**Macaca mulatta alpha-N-acetylgalactosaminide alpha-2,6-sialyltransferase (ST6GALNAC1)**

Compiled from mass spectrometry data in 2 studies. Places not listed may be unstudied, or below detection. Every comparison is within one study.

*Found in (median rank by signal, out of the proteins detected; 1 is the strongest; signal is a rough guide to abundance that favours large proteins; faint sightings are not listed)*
- seminal plasma; no. 1000 of 1600 (1 study)
- cecum; no. 2500 of 6500 (1 study)
- stomach; no. 2900 of 6600 (1 study)
- ileocecum; no. 3700 of 5300 (1 study)